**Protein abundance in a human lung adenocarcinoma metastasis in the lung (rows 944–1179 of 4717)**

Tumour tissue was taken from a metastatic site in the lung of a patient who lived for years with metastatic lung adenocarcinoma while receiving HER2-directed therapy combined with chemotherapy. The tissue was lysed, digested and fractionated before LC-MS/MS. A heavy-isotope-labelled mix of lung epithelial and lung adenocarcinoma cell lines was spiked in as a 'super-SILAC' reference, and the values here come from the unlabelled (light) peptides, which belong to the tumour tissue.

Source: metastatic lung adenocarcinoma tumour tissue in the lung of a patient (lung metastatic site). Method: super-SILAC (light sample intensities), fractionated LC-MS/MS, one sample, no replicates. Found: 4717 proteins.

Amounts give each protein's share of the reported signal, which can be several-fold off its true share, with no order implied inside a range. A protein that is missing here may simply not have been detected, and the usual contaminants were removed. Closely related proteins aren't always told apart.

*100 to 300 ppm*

• ABHD11
• ALDH6A1
• ARHGAP1
• ARPC4
• ARPC5
• ATP5F1D
• ATP6V1B2
• CLINT1
• COL14A1
• COPE
• COX7A2
• CYFIP1
• DAD1
• DDX46
• DIABLO
• DLAT
• DNAJB11
• DYNC1LI2
• EHD4
• EIF4B
• FLII
• GLUL
• HSD17B12
• HUWE1
• ITGA2
• KCTD12
• LAMP2
• LPP
• MAT2A
• MOGS
• MTCH2
• NP_000507
• NUDT21
• PAFAH1B1
• PGRMC2
• PPP1CB
• PSMB2
• PTPA
• RDH11
• REEP6
• RPA1
• RPS21
• RSL1D1
• SDCBP
• SEC16A
• SEC23A
• SNRPB/SNRPN
• SNX6
• SPCS2
• SPINT1
• SRP54
• TARDBP
• TECR
• TINAGL1
• TRIM25
• TWF2
• UBR4
• UROD
• VASP
• VPS29
• XP_006711232

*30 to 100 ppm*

• ABCE1
• ABCF1
• ACAA1
• ACBD3
• ACP1
• ADH1B/ADH1A/ADH1C
• ADIRF
• ADK
• ADSL
• AHCYL1
• AK4
• AP2M1
• ARF5
• ATOX1
• ATP5MG
• ATP5MK
• ATXN2L
• BASP1
• BPNT1
• BTAF1
• BTF3L4
• BUB3
• CA2
• CAMK2D
• CAPS
• CCAR2
• CFH
• CHD4
• CLIC4
• CMAS
• COL4A2
• COPZ1
• COX6C
• CTBP1
• CTSA
• CYC1
• CZIB
• DAZAP1
• DCTN2
• DDX23
• DDX6
• DNM1L
• DNPEP
• DYNLL1
• DYNLRB1/DYNLRB2
• EDF1
• EEA1
• EHD1
• EIF2A
• EIF4E
• EIF4G2
• EIF5
• EIF5B
• EMILIN1
• ENAH
• FAF2
• FAU
• FBP1
• FKBP5
• FLOT1
• FUBP3
• GMPPB
• GNPNAT1
• GOLGB1
• GRHPR
• HK2
• HLA-A
• HMGN1
• HSD17B4
• IARS1
• IFI16
• INF2
• IST1
• ITGB4
• IVD
• LAMB1
• LRBA
• MBOAT7
• MCCC1
• MCM3
• MCM6
• MPST
• MRPS27
• MTDH
• MTHFD2
• MYH14
• MYO6
• NAGK
• NCKAP1
• NDUFAB1
• NNMT
• NOLC1
• NOMO1
• NP_001034937
• NUCB1
• NUP93
• OPA1
• OSBP
• PCK2
• PCMT1
• PCNP
• PCYOX1
• PDHA1
• PEA15
• PFDN2
• PGAM5
• PITPNB
• PMPCB
• PNPT1
• POR
• PPCS
• PPP1R12A
• PRMT5
• PSAT1
• PSMB3
• PSMC4
• PSMD12
• PSMD8
• PXN
• QDPR
• RAB10
• RALA
• RBBP7
• RBM39
• RPL13A
• RPS15A
• RSF1
• SAFB
• SEC23B
• SFXN3
• SH3BGRL
• SLC25A6
• SLC2A1
• SLIRP
• SMARCC2
• SMC3
• SNRPA1
• SNRPB2
• SNRPF
• SORD
• SPR
• SSR1
• STT3B
• SULT1A2/SULT1A1
• SYNGR2
• SYPL1
• TM9SF3
• TM9SF4
• TMED2
• TMED4
• TMED5
• TP53I11
• TPP2
• TRA2B
• TSN
• TUBA1A/TUBA3C/TUBA3E
• TUBB2A/TUBB2B
• TWF1
• TXNDC12
• UAP1
• UBAP2L
• UBE2K
• UBE2O
• UBQLN1
• UCHL3
• UFM1
• UNC45A
• USP7
• VAPB
• XP_005244962
• XP_005246438
• XP_005249118
• XP_006715071
• XP_006721002
• ZMPSTE24